Drosophila melanogaster PCNA2 (Proliferating cell nuclear antigen 2)

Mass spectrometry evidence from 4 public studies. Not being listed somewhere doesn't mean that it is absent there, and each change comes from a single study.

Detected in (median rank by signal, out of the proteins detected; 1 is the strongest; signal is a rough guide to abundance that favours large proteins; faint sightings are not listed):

* head  #2500 of 5800 (2 studies, 2100 to 2900)
* prepupa  #3100 of 6900 (1 study)
* testis  #3600 of 5700 (1 study)